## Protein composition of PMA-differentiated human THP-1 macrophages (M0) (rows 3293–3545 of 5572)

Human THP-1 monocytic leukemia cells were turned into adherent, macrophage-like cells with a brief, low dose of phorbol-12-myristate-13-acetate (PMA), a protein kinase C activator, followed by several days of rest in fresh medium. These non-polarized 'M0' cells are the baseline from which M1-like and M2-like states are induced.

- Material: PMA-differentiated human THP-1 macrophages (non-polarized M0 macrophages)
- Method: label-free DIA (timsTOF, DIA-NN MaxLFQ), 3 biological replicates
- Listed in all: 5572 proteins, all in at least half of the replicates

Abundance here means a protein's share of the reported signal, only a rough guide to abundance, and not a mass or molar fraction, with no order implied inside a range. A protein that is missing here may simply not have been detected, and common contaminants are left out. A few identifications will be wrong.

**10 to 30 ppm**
- AAMP Angio-associated migratory cell protein [Q13685]
- ABHD11 sn-1-specific diacylglycerol lipase ABHD11 [Q8NFV4]
- ABHD2 Monoacylglycerol lipase ABHD2 [P08910]
- ABRACL Costars family protein ABRACL [Q9P1F3]
- ABRAXAS2 BRISC complex subunit Abraxas 2 [Q15018]
- AIFM2 Ferroptosis suppressor protein 1 [Q9BRQ8]
- AKAP1 A-kinase anchor protein 1, mitochondrial [Q92667]
- ALDH1L2 Mitochondrial 10-formyltetrahydrofolate dehydrogenase [Q3SY69]
- ANKFY1 Rabankyrin-5 [Q9P2R3]
- AP5S1 AP-5 complex subunit sigma-1 [Q9NUS5]
- ARHGEF11 Rho guanine nucleotide exchange factor 11 [O15085]
- ARID1A AT-rich interactive domain-containing protein 1A [O14497]
- ARPP19 cAMP-regulated phosphoprotein 19 [P56211]
- ASCC3 Activating signal cointegrator 1 complex subunit 3 [Q8N3C0]
- ASNS Asparagine synthetase [glutamine-hydrolyzing] [P08243]
- ATG16L1 Autophagy-related protein 16-1 [Q676U5]
- ATG5 Autophagy protein 5 [Q9H1Y0]
- AVEN Cell death regulator Aven [Q9NQS1]
- B3GAT3 Galactosylgalactosylxylosylprotein 3-beta-glucuronosyltransferase 3 [O94766]
- BABAM1 BRISC and BRCA1-A complex member 1 [Q9NWV8]
- BACC1 BPTF-associated chromatin complex component 1 [Q8IXM2]
- BCKDK Branched-chain alpha-ketoacid dehydrogenase kinase [O14874]
- BET1L BET1-like protein [Q9NYM9]
- BMS1 Ribosome biogenesis protein BMS1 homolog [Q14692]
- BYSL Bystin [Q13895]
- C2orf49 Ashwin [Q9BVC5]
- CANT1 Soluble calcium-activated nucleotidase 1 [Q8WVQ1]
- CASP4 Caspase-4 [P49662]
- CC2D1A Coiled-coil and C2 domain-containing protein 1A [Q6P1N0]
- CCDC12 Coiled-coil domain-containing protein 12 [Q8WUD4]
- CCDC134 Coiled-coil domain-containing protein 134 [Q9H6E4]
- CD109 CD109 antigen [Q6YHK3]
- CD37 Leukocyte antigen CD37 [P11049]
- CDC123 Translation initiation factor eIF2 assembly protein [O75794]
- CDK1 Cyclin-dependent kinase 1 [P06493]
- CEBPZ CCAAT/enhancer-binding protein zeta [Q03701]
- CENPB Major centromere autoantigen B [P07199]
- CEP43 Centrosomal protein 43 [O95684]
- CERT1 Ceramide transfer protein [Q9Y5P4]
- CFL2 Cofilin-2 [Q9Y281]
- CLCN3 H(+)/Cl(-) exchange transporter 3 [P51790]
- CLDND1 Claudin domain-containing protein 1 [Q9NY35]
- CNBP CCHC-type zinc finger nucleic acid binding protein [P62633]
- COG5 Conserved oligomeric Golgi complex subunit 5 [Q9UP83]
- COG8 Conserved oligomeric Golgi complex subunit 8 [Q96MW5]
- COPG2 Coatomer subunit gamma-2 [Q9UBF2]
- CPSF4 Cleavage and polyadenylation specificity factor subunit 4 [O95639]
- CSNK1D Casein kinase I isoform delta [P48730]
- CSNK1G1 Casein kinase I isoform gamma-1 [Q9HCP0]
- CST3 Cystatin-C [P01034]
- CUSTOS Protein CUSTOS [Q96C57]
- CUTC Copper homeostasis protein cutC homolog [Q9NTM9]
- CYP51A1 Lanosterol 14-alpha demethylase [Q16850]
- DCAF7 DDB1- and CUL4-associated factor 7 [P61962]
- DCTPP1 dCTP pyrophosphatase 1 [Q9H773]
- DDX50 ATP-dependent RNA helicase DDX50 [Q9BQ39]
- DDX56 Probable ATP-dependent RNA helicase DDX56 [Q9NY93]
- DEF6 Differentially expressed in FDCP 6 homolog [Q9H4E7]
- DHRS1 Dehydrogenase/reductase SDR family member 1 [Q96LJ7]
- DHRS9 Dehydrogenase/reductase SDR family member 9 [Q9BPW9]
- DHX38 Pre-mRNA-splicing factor ATP-dependent RNA helicase PRP16 [Q92620]
- DMAP1 DNA methyltransferase 1-associated protein 1 [Q9NPF5]
- DMXL1 DmX-like protein 1 [Q9Y485]
- DMXL2 DmX-like protein 2 [Q8TDJ6]
- DNAJC1 DnaJ homolog subfamily C member 1 [Q96KC8]
- DNTTIP2 Deoxynucleotidyltransferase terminal-interacting protein 2 [Q5QJE6]
- DOCK5 Dedicator of cytokinesis protein 5 [Q9H7D0]
- DUS3L tRNA-dihydrouridine(47) synthase [NAD(P)(+)]-like [Q96G46]
- EI24 Etoposide-induced protein 2.4 homolog [O14681]
- ELP3 Elongator complex protein 3 [Q9H9T3]
- ERAL1 GTPase Era, mitochondrial [O75616]
- ERCC4 DNA repair endonuclease XPF [Q92889]
- ETV6 Transcription factor ETV6 [P41212]
- EXOC7 Exocyst complex component 7 [Q9UPT5]
- FAR2 Fatty acyl-CoA reductase 2 [Q96K12]
- FECH Ferrochelatase, mitochondrial [P22830]
- FLYWCH2 FLYWCH family member 2 [Q96CP2]
- FOCAD Focadhesin [Q5VW36]
- GATB Glutamyl-tRNA(Gln) amidotransferase subunit B, mitochondrial [O75879]
- GATM Glycine amidinotransferase, mitochondrial [P50440]
- GIMAP4 GTPase IMAP family member 4 [Q9NUV9]
- GLRX5 Glutaredoxin-related protein 5, mitochondrial [Q86SX6]
- GPR89A/GPR89B Golgi pH regulator A [B7ZAQ6]
- GTF2A1 Transcription initiation factor IIA subunit 1 [P52655]
- GTF3C3 General transcription factor 3C polypeptide 3 [Q9Y5Q9]
- GTPBP1 GTP-binding protein 1 [O00178]
- GYS1 Glycogen [starch] synthase, muscle [P13807]
- HDAC6 Protein deacetylase HDAC6 [Q9UBN7]
- HLA-DRA HLA class II histocompatibility antigen, DR alpha chain [P01903]
- HLA-E HLA class I histocompatibility antigen, alpha chain E [P13747]
- HSD17B6 17-beta-hydroxysteroid dehydrogenase type 6 [O14756]
- HSP90AA4P Putative heat shock protein HSP 90-alpha A4 [Q58FG1]
- HYI Putative hydroxypyruvate isomerase [Q5T013]
- HYPK Huntingtin-interacting protein K [Q9NX55]
- IFITM3 Interferon-induced transmembrane protein 3 [Q01628]
- IMP4 U3 small nucleolar ribonucleoprotein protein IMP4 [Q96G21]
- INSR Insulin receptor [P06213]
- INTS10 Integrator complex subunit 10 [Q9NVR2]
- INTS12 Integrator complex subunit 12 [Q96CB8]
- INTS13 Integrator complex subunit 13 [Q9NVM9]
- INTS2 Integrator complex subunit 2 [Q9H0H0]
- INTS3 Integrator complex subunit 3 [Q68E01]
- INTS7 Integrator complex subunit 7 [Q9NVH2]
- INTS9 Integrator complex subunit 9 [Q9NV88]
- IRAG2 Inositol 1,4,5-triphosphate receptor associated 2 [Q12912]
- IRS2 Insulin receptor substrate 2 [Q9Y4H2]
- ISYNA1 Inositol-3-phosphate synthase 1 [Q9NPH2]
- KIAA0930 Uncharacterized protein KIAA0930 [Q6ICG6]
- KIAA2013 Uncharacterized protein KIAA2013 [Q8IYS2]
- KIDINS220 Kinase D-interacting substrate of 220 kDa [Q9ULH0]
- KNOP1 Lysine-rich nucleolar protein 1 [Q1ED39]
- L2HGDH L-2-hydroxyglutarate dehydrogenase, mitochondrial [Q9H9P8]
- LCMT1 Leucine carboxyl methyltransferase 1 [Q9UIC8]
- LGALS8 Galectin-8 [O00214]
- LMBRD2 G-protein coupled receptor-associated protein LMBRD2 [Q68DH5]
- LRCH1 Leucine-rich repeat and calponin homology domain-containing protein 1 [Q9Y2L9]
- LYRM7 Complex III assembly factor LYRM7 [Q5U5X0]
- MACROH2A2 Core histone macro-H2A.2 [Q9P0M6]
- MAN1B1 Endoplasmic reticulum mannosyl-oligosaccharide 1,2-alpha-mannosidase [Q9UKM7]
- MAP2K2 Dual specificity mitogen-activated protein kinase kinase 2 [P36507]
- MARCHF5 E3 ubiquitin-protein ligase MARCHF5 [Q9NX47]
- MARF1 Meiosis regulator and mRNA stability factor 1 [Q9Y4F3]
- MARK2 Serine/threonine-protein kinase MARK2 [Q7KZI7]
- MDN1 Midasin [Q9NU22]
- MED12 Mediator of RNA polymerase II transcription subunit 12 [Q93074]
- MED17 Mediator of RNA polymerase II transcription subunit 17 [Q9NVC6]
- METAP2 Methionine aminopeptidase 2 [P50579]
- METTL13 eEF1A lysine and N-terminal methyltransferase [Q8N6R0]
- MINDY3 Ubiquitin carboxyl-terminal hydrolase MINDY-3 [Q9H8M7]
- MON2 Protein MON2 homolog [Q7Z3U7]
- MORC2 ATPase MORC2 [Q9Y6X9]
- MORF4L1 Mortality factor 4-like protein 1 [Q9UBU8]
- MRPL16 Large ribosomal subunit protein uL16m [Q9NX20]
- MRPL30 Large ribosomal subunit protein uL30m [Q8TCC3]
- MRPL4 Large ribosomal subunit protein uL4m [Q9BYD3]
- MRPL40 Large ribosomal subunit protein mL40 [Q9NQ50]
- MRPS18B Small ribosomal subunit protein mS40 [Q9Y676]
- MRPS30 Large ribosomal subunit protein mL65 [Q9NP92]
- MSTO1 Protein misato homolog 1 [Q9BUK6]
- MTIF2 Translation initiation factor IF-2, mitochondrial [P46199]
- MTO1 5-taurinomethyluridine-[tRNA] synthase subunit MTO1, mitochondrial [Q9Y2Z2]
- MTRES1 Mitochondrial transcription rescue factor 1 [Q9P0P8]
- MYD88 Myeloid differentiation primary response protein MyD88 [Q99836]
- MYO1C Unconventional myosin-Ic [O00159]
- NAA20 N-alpha-acetyltransferase 20 [P61599]
- NADK NAD kinase [O95544]
- NAGLU Alpha-N-acetylglucosaminidase [P54802]
- NEB Nebulin [P20929]
- NECTIN2 Nectin-2 [Q92692]
- NEK5 Serine/threonine-protein kinase Nek5 [Q6P3R8]
- NELFE Negative elongation factor E [P18615]
- NFIC Nuclear factor 1 C-type [P08651]
- NHERF1 Na(+)/H(+) exchange regulatory cofactor NHE-RF1 [O14745]
- NHLRC2 NHL repeat-containing protein 2 [Q8NBF2]
- NIPBL Nipped-B-like protein [Q6KC79]
- NMNAT1 Nicotinamide/nicotinic acid mononucleotide adenylyltransferase 1 [Q9HAN9]
- NRM Nurim [Q8IXM6]
- NSUN4 5-cytosine rRNA methyltransferase NSUN4 [Q96CB9]
- NT5DC2 5'-nucleotidase domain-containing protein 2 [Q9H857]
- NT5DC3 5'-nucleotidase domain-containing protein 3 [Q86UY8]
- NUDCD3 NudC domain-containing protein 3 [Q8IVD9]
- OARD1 ADP-ribose glycohydrolase OARD1 [Q9Y530]
- OTUD6B Deubiquitinase OTUD6B [Q8N6M0]
- OTULIN Ubiquitin thioesterase otulin [Q96BN8]
- PAF1 RNA polymerase II-associated factor 1 homolog [Q8N7H5]
- PAK1 Serine/threonine-protein kinase PAK 1 [Q13153]
- PDIA5 Protein disulfide-isomerase A5 [Q14554]
- PDLIM4 PDZ and LIM domain protein 4 [P50479]
- PEF1 Peflin [Q9UBV8]
- PHIP PH-interacting protein [Q8WWQ0]
- PI4KB Phosphatidylinositol 4-kinase beta [Q9UBF8]
- PIK3CD Phosphatidylinositol 4,5-bisphosphate 3-kinase catalytic subunit delta isoform [O00329]
- POLR3C DNA-directed RNA polymerase III subunit RPC3 [Q9BUI4]
- PON2 Serum paraoxonase/arylesterase 2 [Q15165]
- PPP1R21 Protein phosphatase 1 regulatory subunit 21 [Q6ZMI0]
- PREPL Prolyl endopeptidase-like [Q4J6C6]
- PROS1 Vitamin K-dependent protein S [P07225]
- PRPF39 Pre-mRNA-processing factor 39 [Q86UA1]
- PSME4 Proteasome activator complex subunit 4 [Q14997]
- QSOX2 Sulfhydryl oxidase 2 [Q6ZRP7]
- RABGAP1 Rab GTPase-activating protein 1 [Q9Y3P9]
- RANBP9 Ran-binding protein 9 [Q96S59]
- RASA3 Ras GTPase-activating protein 3 [Q14644]
- RBM42 RNA-binding protein 42 [Q9BTD8]
- RBM5 RNA-binding protein 5 [P52756]
- RCSD1 CapZ-interacting protein [Q6JBY9]
- RFC2 Replication factor C subunit 2 [P35250]
- RIOX1 Ribosomal oxygenase 1 [Q9H6W3]
- RNF114 E3 ubiquitin-protein ligase RNF114 [Q9Y508]
- RNF214 RING finger protein 214 [Q8ND24]
- RNGTT mRNA-capping enzyme [O60942]
- RPP38 Ribonuclease P protein subunit p38 [P78345]
- SCYL2 SCY1-like protein 2 [Q6P3W7]
- SDHAF4 Succinate dehydrogenase assembly factor 4, mitochondrial [Q5VUM1]
- SETD3 Actin-histidine N-methyltransferase [Q86TU7]
- SIRT5 NAD-dependent protein deacylase sirtuin-5, mitochondrial [Q9NXA8]
- SLC12A9 Solute carrier family 12 member 9 [Q9BXP2]
- SLC25A44 Solute carrier family 25 member 44 [Q96H78]
- SLC26A11 Sodium-independent sulfate anion transporter [Q86WA9]
- SLC27A1 Long-chain fatty acid transport protein 1 [Q6PCB7]
- SLC30A5 Proton-coupled zinc antiporter SLC30A5 [Q8TAD4]
- SLC31A1 High affinity copper uptake protein 1 [O15431]
- SMARCA2 SWI/SNF-related matrix-associated actin-dependent regulator of chromatin subfamily A member 2 [P51531]
- SMARCB1 SWI/SNF-related matrix-associated actin-dependent regulator of chromatin subfamily B member 1 [Q12824]
- SNUPN Snurportin-1 [O95149]
- SPAST Spastin [Q9UBP0]
- SPHK1 Sphingosine kinase 1 [Q9NYA1]
- SPTBN1 Spectrin beta chain, non-erythrocytic 1 [Q01082]
- STRN Striatin [O43815]
- SULT1A1 Sulfotransferase 1A1 [P50225]
- SUMF1 Formylglycine-generating enzyme [Q8NBK3]
- SURF6 Surfeit locus protein 6 [O75683]
- SYNE3 Nesprin-3 [Q6ZMZ3]
- TAB1 TGF-beta-activated kinase 1 and MAP3K7-binding protein 1 [Q15750]
- TAB2 TGF-beta-activated kinase 1 and MAP3K7-binding protein 2 [Q9NYJ8]
- TAOK1 Serine/threonine-protein kinase TAO1 [Q7L7X3]
- TATDN1 Deoxyribonuclease TATDN1 [Q6P1N9]
- TBC1D15 TBC1 domain family member 15 [Q8TC07]
- TBC1D2B TBC1 domain family member 2B [Q9UPU7]
- TBXAS1 Thromboxane-A synthase [P24557]
- TEX2 Testis-expressed protein 2 [Q8IWB9]
- TGFBRAP1 Transforming growth factor-beta receptor-associated protein 1 [Q8WUH2]
- TGS1 Trimethylguanosine synthase [Q96RS0]
- TIMM29 Mitochondrial import inner membrane translocase subunit Tim29 [Q9BSF4]
- TIMMDC1 Complex I assembly factor TIMMDC1, mitochondrial [Q9NPL8]
- TMEM147 BOS complex subunit TMEM147 [Q9BVK8]
- TMLHE Trimethyllysine dioxygenase, mitochondrial [Q9NVH6]
- TNKS1BP1 182 kDa tankyrase-1-binding protein [Q9C0C2]
- TOMM40L Mitochondrial import receptor subunit TOM40B [Q969M1]
- TOR4A Torsin-4A [Q9NXH8]
- TPRG1L Tumor protein p63-regulated gene 1-like protein [Q5T0D9]
- TRIP6 Thyroid receptor-interacting protein 6 [Q15654]
- TRPV2 Transient receptor potential cation channel subfamily V member 2 [Q9Y5S1]
- TTC13 Tetratricopeptide repeat protein 13 [Q8NBP0]
- TUBB2A Tubulin beta-2A chain [Q13885]
- TXNIP Thioredoxin-interacting protein [Q9H3M7]
- UBR5 E3 ubiquitin-protein ligase UBR5 [O95071]
- UNC119B Protein unc-119 homolog B [A6NIH7]
- UNC93B1 Protein unc-93 homolog B1 [Q9H1C4]
- USP19 Ubiquitin carboxyl-terminal hydrolase 19 [O94966]
- UTP15 U3 small nucleolar RNA-associated protein 15 homolog [Q8TED0]
- VMA22 Vacuolar ATPase assembly protein VMA22 [Q96NT0]
- VPS53 Vacuolar protein sorting-associated protein 53 homolog [Q5VIR6]
- VWA5A von Willebrand factor A domain-containing protein 5A [O00534]
- WASHC2A WASH complex subunit 2A [Q641Q2]
- WDR13 WD repeat-containing protein 13 [Q9H1Z4]
- WDR3 WD repeat-containing protein 3 [Q9UNX4]
- WDR33 pre-mRNA 3' end processing protein WDR33 [Q9C0J8]
- WDR48 WD repeat-containing protein 48 [Q8TAF3]
- YIPF3 Protein YIPF3 [Q9GZM5]
- ZBTB1 Zinc finger and BTB domain-containing protein 1 [Q9Y2K1]
- ZDHHC17 Palmitoyltransferase ZDHHC17 [Q8IUH5]
- ZFYVE19 Abscission/NoCut checkpoint regulator [Q96K21]